**Dapl1, Death-associated protein-like 1, Mus musculus**

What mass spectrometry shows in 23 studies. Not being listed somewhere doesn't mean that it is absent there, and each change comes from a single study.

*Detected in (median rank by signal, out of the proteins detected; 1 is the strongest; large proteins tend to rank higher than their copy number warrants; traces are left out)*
- CD8+ T cells: rank 1400 of 6800 (6 studies, 990 to 2800)
- lymph node T cells: rank 2300 of 7000 (1 study)
- CD4+ T cells: rank 2500 of 7400 (3 studies, 1400 to 3600)
- lens fiber cells: rank 1500 of 2400 (1 study)
- spleen T cells: rank 1900 of 3300 (1 study)
- Th2 cells: rank 2900 of 7200 (1 study)
- naive CD4+ T cells: rank 1900 of 3100 (1 study)
- back skin: rank 2500 of 3600 (1 study)
- paw skin: rank 3700 of 6900 (2 studies, 3400 to 4000)
- activated splenocytes: rank 3400 of 5000 (1 study)

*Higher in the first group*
- adenine-induced chronic kidney disease vs control diet, both vehicle-treated — tibial bone marrow of adult male C57BL/6JCrl mice — 3.5-fold (n=5)
- 8 weeks vs 4 weeks of age — spleen of C57BL/6J mice — 6.5-fold (n=10)

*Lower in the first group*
- FOXK1 overexpression vs empty vector, non-stimulated — primary CD4+ T cells from mice transduced with a Foxk1 vector vs primary CD4+ T cells from mice transduced with an empty vector — 1.6-fold (n=4)
- CD3/CD28 activation for 24 h vs non-stimulated, empty vector — primary CD4+ T cells from mice transduced with an empty vector — 11-fold (n=4)
- SGC-0946 vs DMSO — mouse CD8 T cells activated and expanded in culture for 8 days — quantified only in DMSO (n=4)
- CD3/CD28 stimulation for 48 h vs not stimulated, Foxk1 knockout — CD8+ T cells from wild-type mice — 2.9-fold (n=4)
- 24 h activation with anti-CD3/CD28 vs resting, young mice — naive CD4+ T cells purified from spleens of mice — 5.1-fold (n=3)
- imiquimod with vehicle gel vs vehicle gel only — back skin of adult mice — quantified only in vehicle control (n=6)
- cold (5 °C) vs thermoneutral (30 °C), 3 weeks — subcutaneous white adipose tissue of male C57BL/6J mice — 2.5-fold (n=5)